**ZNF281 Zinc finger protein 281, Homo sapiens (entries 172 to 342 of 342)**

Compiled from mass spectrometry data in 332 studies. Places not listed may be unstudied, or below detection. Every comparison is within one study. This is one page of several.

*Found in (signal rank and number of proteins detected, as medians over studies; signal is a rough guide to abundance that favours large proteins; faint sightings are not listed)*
- MIA PaCa-2 cells [#4500 of 7000 (3 studies, 3300 to 5600)]
- HEK293 Flp-In cells [#4900 of 8400 (1 study)]
- HT-29 cells [#4600 of 7100 (2 studies, 4300 to 4800)]
- MCF-7 cells [#4700 of 7400 (6 studies, 2600 to 5600)]
- DLD-1 cells [#5200 of 9300 (2 studies, 5100 to 5400)]
- HMy2.C1R cells [#4800 of 7700 (1 study)]
- WM239A cells [#4600 of 7200 (1 study)]
- HepG2 cells [#5000 of 8200 (6 studies, 2900 to 5600)]
- ARPE-19 cells [#5000 of 8300 (1 study)]
- NCI-H2030 cells [#4900 of 7900 (1 study)]
- DAOY cells [#4600 of 7000 (1 study)]
- lung [#5200 of 8800 (1 study)]
- Merkel cell carcinoma xenograft tumor (Homo sapiens with Mus musculus) [#5800 of 11000 (1 study)]
- LNCaP cells [#5300 of 8800 (1 study)]
- AsPC-1 cells [#4600 of 6700 (1 study)]
- Jurkat cells [#5100 of 8100 (4 studies, 2600 to 5500)]
- glioblastoma cells [#4800 of 7200 (1 study)]
- LPS141 cells [#5100 of 8200 (1 study)]
- SW620 cells [#4800 of 7200 (1 study)]
- SW480 cells [#5300 of 8500 (1 study)]
- iPSC-derived cardiac cells [#4800 of 6800 (1 study)]
- HaCaT cells [#5200 of 7700 (2 studies, 4000 to 6400)]
- iPSC-derived neural cells [#5400 of 8300 (1 study)]
- Calu-3 cells [#5100 of 7400 (1 study)]
- 22Rv1 cells [#5100 of 7300 (1 study)]
- mobilized peripheral blood CD34+ cells [#5700 of 8300 (1 study)]
- PSN1 cells [#6200 of 8900 (1 study)]

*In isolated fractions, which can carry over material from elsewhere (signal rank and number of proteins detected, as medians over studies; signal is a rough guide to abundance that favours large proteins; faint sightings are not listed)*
- H1299 cells, nuclear inclusions [#470 of 3300 (1 study)]
- HEK293 cells, polysome fractions 11-20 [#490 of 2300 (1 study)]
- Huh7 cells, nucleus [#700 of 4200 (1 study)]
- HEK293F cells, nucleus [#830 of 5100 (1 study)]
- HAP1 cells, nucleus [#590 of 2100 (1 study)]
- HEK293T cells, microsomes [#1800 of 6400 (1 study)]

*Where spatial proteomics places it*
- nucleus [Flp-In 293 cells, U2OS cells, HEK293 cells]

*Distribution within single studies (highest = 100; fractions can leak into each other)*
- autonomic ganglia cancer cell lines 100, bone cancer cell lines 99, biliary tract cancer cell lines 94, upper aerodigestive tract cancer cell lines 86, down to central nervous system cancer cell lines 35
- BT-549 cells 100, HCC1954 cells 97, HCC1569 cells 77, LCC2 cells 70, down to HCC70 cells 55
- CAL-51 cells 100, SUM149PT cells 64, HCC1143 cells 63, BT-20 cells 61, down to HCC1419 cells 41
- induced pluripotent stem cells 100, embryoid bodies 70, foreskin fibroblasts 56
- induced pluripotent stem cells 100, HT-29 cells 30, RKO cells 14
- embryonic stem cells 100, embryoid bodies 60, foreskin fibroblasts 48
- embryonic stem cells 100, embryoid bodies 49, foreskin fibroblasts 46
- OCI-AML2 cells 100, U-937 cells 79, OCI-AML3 cells 73, MM6 cells 68, down to MV4-11 cells 27
- KYSE-270 cells 100, SU.86.86 cells 34, TT cells 34, COR-L24 cells 10
- induced pluripotent stem cells 100, iPSC-derived endothelial cells 20, HUVEC 7
- Hep3B cells 100, SNU-182 cells 93, Huh7 cells 79, HuH-1 cells 69, down to PLC/PRF/5 cells 30
- PANC-1 cells 100, MIA PaCa-2 cells 91, Panc 10.05 cells 75, SW1990 cells 61, down to AsPC-1 cells 43
- Hep3B cells 100, SNU-182 cells 92, PH5CH-LTm cells 85, PH5CM-LTb1 cells 80, down to PLC/PRF/5 cells 30
- fractions of neural stem cells: nucleus 100, whole 34, cytosol 19
- fractions of HEK293T cells: SEC61b-positive ER membrane vesicles 100, microsomes 58, whole 30

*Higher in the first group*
- CR-1-31-B (10 nM, 36 h) vs DMSO, in human A375 melanoma cells: 1.7× (n=4)
- dexamethasone (1 µM, 48 h) vs untreated, in human A549 lung adenocarcinoma cells: 1.7× (n=4)
- EBV infection (2 days) vs uninfected, in primary B cells isolated from human peripheral blood and cultured: 1.3× (n=3)
- invasive carcinoma vs FOXJ1-negative epithelium, in laser-microdissected epithelial cells from human fallopian tube lesions and high-grade serous carcinoma: 2.1× (n=6)
- SBDS siRNA vs AllStars control siRNA, 2 days, in human foreskin fibroblast line hFF: 1.3× (n=3)
- heat shock vs control, in crude chromatin fraction of human HEK293 cells: 1.6× (n=3)
- Httex1 72Q vs Httex1 16Q, in urea-soluble insoluble fraction of human HEK293 cells transfected with huntingtin exon 1 constructs: 3.1× (n=3)
- MG132 (from 2 h after infection) vs no MG132, in vaccinia virus infection at 12 h, in human HFFF-TERT fibroblasts: 1.4× (n=3)
- 25 µM mitragynine (24 h) vs DMSO vehicle, in human HT-29 colorectal adenocarcinoma cells: 1.5× (n=5)
- 50 µM mitragynine (24 h) vs DMSO vehicle, in human HT-29 colorectal adenocarcinoma cells: 3× (n=5)
- iPSC 201B7 vs parental dermal fibroblasts, in human induced pluripotent stem cells 201B7 vs human dermal fibroblasts HDF1388 in culture: 4.6× (n=3)
- day 60 vs day 5 of maturation, wild type, in human iPSC-derived cardiomyocytes: 22× (n=3)
- day 60 vs day 5 of maturation, cTnC D65A mutant, in human iPSC-derived cardiomyocytes: 3.4× (n=3)
- passage 0 vs day 17 of differentiation, in human induced pluripotent stem cells differentiated into keratinocytes in culture: 2× (n=5)
- day 4 of differentiation vs day 0 iPSCs, in human Ff-I01 iPSCs differentiated into hepatocyte-like cells in 2D culture: 1.3× (n=2)
- day 7 of differentiation vs day 0 iPSCs, in human Ff-I01 iPSCs differentiated into hepatocyte-like cells in 2D culture: 1.4× (n=3)
- day 11 of differentiation vs day 0 iPSCs, in human Ff-I01 iPSCs differentiated into hepatocyte-like cells in 2D culture: 1.5× (n=3)
- TGFb vs serum-free medium alone, in human LX2 hepatic stellate cells: 1.5× (n=3)
- stimulation (anti-CD3/CD28, IL-12, IL-18, 18 h) vs IL-2 only, in IL-2 expanded human MAIT cells isolated from blood and cultured: 1.8× (n=4)
- TGF-β1 (10 days) vs untreated, in human MCF10A cells: 1.4× (n=2)
- 12 h after enzymatic dissociation vs undissociated monolayer, in human induced pluripotent stem cell-derived retinal pigment epithelium monolayers: 1.3× (n=3)
- DON vs untreated, in human U1 promonocytic cells latently infected with HIV-1: 1.3× (n=3)

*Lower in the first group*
- 22Rv1 prostate cancer cells vs benign RWPE-1 cells, both in MEM, in human 22Rv1 prostate cancer cells vs human RWPE-1 benign prostate epithelial cells: 2.3× (n=3)
- PR8 wild-type influenza A virus infection vs mock, in human A549 cells: 1.9× (n=6)
- bleomycin (60 ug/mL, 72 h) vs DMSO control, in human A549 lung adenocarcinoma cells: 1.8× (n=5)
- SARS-CoV-2 infection (24 h) vs mock, in human Calu-3 cells: 1.4× (n=3)
- FBL knockdown vs scrambled control, 96 h, in cultured human cells: 1.3× (n=3)
- menadione vs untreated, in human DU145 prostate cancer cells: 1.9× (n=4)
- embryoid bodies vs iPSCs, in embryoid bodies differentiated from human hi12 iPSCs vs human hi12 induced pluripotent stem cells: 1.4× (n=3)
- embryoid body differentiation vs undifferentiated stem cells, in embryoid bodies differentiated from human H9 embryonic stem cells vs human H9 embryonic stem cells: 1.7× (n=3)
- embryoid body differentiation vs undifferentiated stem cells, in embryoid bodies differentiated from human HS980 embryonic stem cells vs human HS980 embryonic stem cells: 2.1× (n=3)
- 14 days on 3D PDMS scaffolds vs day 0, in CD34-positive hematopoietic stem cells from mobilized peripheral blood of healthy donors, expanded in vitro: 1.9× (n=4)
- venetoclax-azacitidine resistant subline vs parental, in human HL-60 acute myeloid leukemia cells: 2× (n=4)
- PHD2 and GSTP1 double knockout vs control, in human HT29 colorectal cancer cells: 1.5× (n=3)
- Zika virus infection vs mock, in empty-vector control cells, in human Huh7.5 hepatoma cells transduced with lentivirus: 1.8× (n=4)
- replicative senescent vs proliferative, in NP-40-insoluble fraction of human IMR90 lung fibroblasts: 1.5× (n=4)
- replicative senescent vs proliferative, both ATP-supplemented, in NP-40-insoluble fraction of human IMR90 lung fibroblasts: 1.8× (n=4)
- replicative senescent vs proliferative, in total lysate of human IMR90 lung fibroblasts: 1.5× (n=4)
- Inflachromene (5 days) vs untreated, in proliferative early-passage human IMR90 lung fibroblasts: 2.4× (n=3)
- serum starvation (0.01% FBS, 1 day) vs complete medium, in proliferative early-passage human IMR90 lung fibroblasts: 1.7× (n=3)
- replicative senescence vs proliferative cells, in human IMR90 lung fibroblasts: 1.5× (n=4)
- induced hepatocytes vs iPSCs, both control, in induced hepatocytes differentiated from human iPSCs in culture vs human induced pluripotent stem cells: 2.1× (n=5)
- Ngn2-induced neurons (18 days) vs hiPSCs, in human hiPSC-derived Ngn2-induced neurons vs human hiPSCs: 7.7× (n=2)
- differentiation time point 10 vs time point 1, in human iPSC-derived NGN2-induced glutamatergic neurons: 4.7× (n=2)
- day 1 vs day 0 of neuronal differentiation, in H9 human embryonic stem cells differentiating into induced neurons by NGN2 induction: 1.7× (n=2)
- day 2 vs day 0 of neuronal differentiation, in H9 human embryonic stem cells differentiating into induced neurons by NGN2 induction: 2.6× (n=2)
- day 4 vs day 0 of neuronal differentiation, in H9 human embryonic stem cells differentiating into induced neurons by NGN2 induction: 2.8× (n=2)
- day 6 vs day 0 of neuronal differentiation, in H9 human embryonic stem cells differentiating into induced neurons by NGN2 induction: 2.8× (n=2); this study has 3 more such comparisons
- 9 days of differentiation vs undifferentiated iPSCs, in human iPSC-derived NGN2-induced glial-free excitatory neurons (igNeurons) differentiated from iPSCs: 8.8× (n=3)
- day 40 neurons vs undifferentiated iPSCs, in human iPSC-derived NGN2-induced glial-free excitatory neurons (igNeurons) differentiated from iPSCs: quantified only in iPSC day 0 (n=3)
- day 7 of neuronal induction vs undifferentiated iPSCs, in human iPSC-derived cells carrying doxycycline-inducible NGN2, cultured feeder-free: 4.5× (n=3)
- day 14 of neuronal induction vs undifferentiated iPSCs, in human iPSC-derived cells carrying doxycycline-inducible NGN2, cultured feeder-free: 4.1× (n=3)
- iPSC-derived endothelial cells (day 21) vs undifferentiated iPSCs, in human iPSC-derived endothelial cells vs human induced pluripotent stem cells: 4.8× (n=3)
- day 17 of differentiation vs day 0, in human induced pluripotent stem cells differentiated into keratinocytes in culture: 6.5× (n=5)
- day 3 of neuronal differentiation vs undifferentiated iPSCs, in human KOLF2.1J iPSCs differentiated into neurons in culture: 2× (n=5)
- day 7 of neuronal differentiation vs undifferentiated iPSCs, in human KOLF2.1J iPSCs differentiated into neurons in culture: 3.8× (n=5)
- day 10 of neuronal differentiation vs undifferentiated iPSCs, in human KOLF2.1J iPSCs differentiated into neurons in culture: 4.5× (n=5)
- day 14 of neuronal differentiation vs undifferentiated iPSCs, in human KOLF2.1J iPSCs differentiated into neurons in culture: 5.3× (n=5); this study has 2 more such comparisons
- day 1 vs day 0 of doxycycline-induced NGN3 differentiation, in human NGN3-inducible iPSC-derived neurons (NGN3m line) differentiated in culture: 1.8× (n=3)
- day 3 vs day 0 of doxycycline-induced NGN3 differentiation, in human NGN3-inducible iPSC-derived neurons (NGN3m line) differentiated in culture: 2.3× (n=3)
- day 5 vs day 0 of doxycycline-induced NGN3 differentiation, in human NGN3-inducible iPSC-derived neurons (NGN3m line) differentiated in culture: 2.1× (n=3)
- day 17 of differentiation vs day 0 iPSCs, in human Ff-I01 iPSCs differentiated into hepatocyte-like cells in 2D culture: 1.8× (n=2)
- day 21 of differentiation vs day 0 iPSCs, in human Ff-I01 iPSCs differentiated into hepatocyte-like cells in 2D culture: 2.3× (n=3)
- LNCaP prostate cancer cells vs benign RWPE-1 cells, both in MEM, in human LNCaP prostate cancer cells vs human RWPE-1 benign prostate epithelial cells: quantified only in RWPE-1 MEM (n=3)
- compound T (48 h) vs DMSO, in human LNCaP cells: 2.2× (n=3)
- palbociclib (7 days) vs DMSO, in serum-containing medium, in human MDA-MB-231 breast cancer cells: 2.1× (n=2)
- palbociclib (7 days) vs DMSO, serum-free medium for the last 24 h, in human MDA-MB-231 breast cancer cells: 1.9× (n=3)
- radioresistant vs parental (radiosensitive), in human MDA-MB-231 triple-negative breast cancer cells: 4.6× (n=3)
- E14 (1 µM, 18 h) vs DMSO, in human MM.1S multiple myeloma cells: 1.6× (n=4)
- RMC-7977 (168 h) vs DMSO, in human PANC-1 pancreatic cancer cells: 1.8× (n=3)
- 500 nM brequinar (7 days) vs DMSO, in human PaTu-8902 pancreatic cancer cells: 1.6× (n=3)
- 5 uM brequinar (7 days) vs DMSO, in human PaTu-8902 pancreatic cancer cells: 1.3× (n=3)
- STAU1 knockdown vs control, in human RD embryonal rhabdomyosarcoma cells: 1.8× (n=3)
- day 3 vs day 0 of neuronal induction, 2D culture, in human ReNcell neural stem cells differentiated into neurons: 1.6× (n=2)
- day 8 vs day 0 of neuronal induction, 2D culture, in human ReNcell neural stem cells differentiated into neurons: 2.4× (n=2)
- day 18 vs day 0 of neuronal induction, 2D culture, in human ReNcell neural stem cells differentiated into neurons: 2.7× (n=2)
- day 3 vs day 0 of neuronal induction, 3D culture, in human ReNcell neural stem cells differentiated into neurons: 1.7× (n=2); this study has 2 more such comparisons
- differentiation for 10 days vs undifferentiated, wild type, in human SH-SY5Y neuroblastoma cells: 1.7× (n=3)
- acidic pH 6.4 vs pH 7.4, both in hypoxia, in human SW1222 colorectal cancer cells: 1.6× (n=3)
- MVA infection (12 h) vs mock-infected (12 h), in PMA-differentiated human THP-1 macrophages: 1.5× (n=2)
- MVA infection with cytosine arabinoside (12 h) vs mock-infected (12 h), in PMA-differentiated human THP-1 macrophages: 1.5× (n=2)
- heat-inactivated MVA (12 h) vs mock-infected (12 h), in PMA-differentiated human THP-1 macrophages: 1.3× (n=2)
- etoposide-resistant WERI-ETOR vs parental WERI-RB1, in human WERI-RB1 retinoblastoma cells: 1.8× (n=5)
- aging vs control, in human WI-38 fibroblast cells: 1.9×

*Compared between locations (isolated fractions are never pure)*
- fibroblasts vs iPSCs, in Homo sapiens: 1.8× lower (n=3)
- foreskin fibroblasts vs H9 embryonic stem cells, in Homo sapiens: 2.1× lower (n=3)
- foreskin fibroblasts vs HS980 embryonic stem cells, in Homo sapiens: 2.2× lower (n=3)
- immortalized HCMEC/D3 cells vs primary HBMVEC, in Homo sapiens: 1.6× higher (n=3)
- nuclear fraction vs cytoplasmic fraction, in Homo sapiens HEK293F cells: quantified only in nucleus input (n=4)
- microsomes vs cell lysate, in human HEK293T cells expressing cleavable epitope-tagged SEC61b: 1.8× higher (n=3)
- HepG2 cells vs PH5CH hepatocytes, in Homo sapiens: 2× lower (n=3)
- HT-29 cells vs iPSCs, in Homo sapiens: 3.2× lower (n=3)
- HUVECs vs iPSCs, in Homo sapiens: 14× lower (n=3)
- hiPS cells vs HEK293 cells, both carrying inducible KRAB-dCas9, in Homo sapiens: 3× higher (n=3)
- nucleus vs whole cell input, in human neural stem cells: 2.5× higher (n=4)
- nucleus vs cytosol, in human neural stem cells: 4.4× higher (n=4)
- PC3 vs 22RV1 cells, both vehicle controls in full medium, in Homo sapiens: 2.4× higher (n=2)
- RKO cells vs iPSCs, in Homo sapiens: 7.1× lower (n=3)

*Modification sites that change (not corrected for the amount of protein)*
- K315 acetylation (Q9Y2X9): HDAC3 knockout with catalytically inactive HDAC3 vs wild type, in human HAP1 cells: 1.5× higher (n=3)
- K493 acetylation (Q9Y2X9): MS-275 (3 µM, 24 h) vs untreated, in human HAP1 cells: 1.4× lower (n=3)
- K539 GlyGly(K) remnant of ubiquitin and ISG15 conjugation (Q9Y2X9): ISG15 knockdown vs control, in lipid droplets isolated from oleic acid-treated, Mycobacterium tuberculosis-infected human THP-1 macrophages: quantified only in Control (n=3)
- K792 acetylation (Q9Y2X9): MS-275 (3 µM, 24 h) vs untreated, in human HAP1 cells: 1.3× lower (n=3)
- K792 acetylation (Q9Y2X9): KANSL2 knockout vs wild type, in human JJN3 multiple myeloma cells: 1.5× higher (n=4)
- S160 phosphorylation (Q9Y2X9): 10% serum (10 min) vs untreated, in human cardiac myocytes (HCM) in culture: 1.7× higher (n=4)
- S160 phosphorylation (Q9Y2X9): 10% serum (10 min) vs untreated, in human DLD-1 cells: 1.7× higher (n=4)
- S238 phosphorylation (Q9Y2X9): 10% serum (10 min) vs untreated, in human DLD-1 cells: 27× higher (n=4)
- S238 phosphorylation (Q9Y2X9): 10% serum (10 min) vs untreated, in human ML-1 cells: 18× higher (n=4)
- S255 phosphorylation (Q9Y2X9): 8 days vs 0 min of differentiation, in human pluripotent stem cells differentiating into cerebral organoids: 1.7× lower (n=4)
- S340 phosphorylation (Q9Y2X9): 18 nM carfilzomib (24 h) vs DMSO, in human MM.1S multiple myeloma cells: 8.3× higher (n=3)
- S620 phosphorylation (Q9Y2X9): copanlisib plus subasumstat (24 h) vs vehicle control (24 h), in human pancreatic ductal adenocarcinoma cells: 1.9× lower (n=3)
- S620 phosphorylation (Q9Y2X9): additional 10% serum (10 min) vs untreated, in human SU-DHL-4 cells: 14× lower (n=4)
- S638 phosphorylation (Q9Y2X9): copanlisib plus subasumstat (24 h) vs vehicle control (24 h), in human pancreatic ductal adenocarcinoma cells: 1.5× lower (n=3)
- S651 phosphorylation (Q9Y2X9): 10% serum (10 min) vs untreated, in human cardiac myocytes (HCM) in culture: 2.6× higher (n=4)
- S651 phosphorylation (Q9Y2X9): YBX1 shRNA knockdown vs non-targeting shRNA, in human HEL erythroleukemia cells carrying JAK2 V617F: 2.3× higher (n=4)
- S651 phosphorylation (Q9Y2X9): lipid-tethered Siglec-9 glycopolypeptide vs vehicle, both with LPS for 5 min, in CMAS knockout THP-1 macrophages stimulated with LPS: 1.3× higher (n=3)
- S697 phosphorylation (Q9Y2X9): 10% serum (10 min) vs untreated, in human DLD-1 cells: 2.1× higher (n=4)
- S785 phosphorylation (Q9Y2X9): vvDD-IL2 vaccinia virus infection vs mock, in human PANC-1 pancreatic carcinoma cells: 1.6× higher (n=4)
- T284 phosphorylation (Q9Y2X9): 30 min anti-IgM stimulation vs unstimulated, both with DMSO solvent, in human BL-2 Burkitt lymphoma cells: 2.3× lower (n=2)
- T654 phosphorylation (Q9Y2X9): 8 days vs 0 min of differentiation, in human pluripotent stem cells differentiating into cerebral organoids: 1.5× lower (n=4)
- T656 phosphorylation (Q9Y2X9): HBSS starvation (1 h) vs fed DMEM, in human A549 cells: 2.4× higher (n=6)
- T888 phosphorylation (Q9Y2X9): 30 min anti-IgM stimulation vs unstimulated, both with DMSO solvent, in human BL-2 Burkitt lymphoma cells: 1.4× lower (n=2)
- T888 phosphorylation (Q9Y2X9): 8 days vs 0 min of differentiation, in human pluripotent stem cells differentiating into cerebral organoids: 1.3× lower (n=4)